== Salmo salar proc (Vitamin K-dependent protein C) ==

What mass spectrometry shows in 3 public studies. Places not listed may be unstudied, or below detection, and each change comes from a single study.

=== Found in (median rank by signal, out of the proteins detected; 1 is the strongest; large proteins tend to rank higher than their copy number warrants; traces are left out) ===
• blood serum | rank 88 of 440 (1 study)
• blood plasma | rank 87 of 370 (1 study)
• pituitary gland | rank 2000 of 9400 (1 study)
• medulla oblongata | rank 6000 of 9100 (1 study)
• telencephalon | rank 6300 of 9700 (1 study)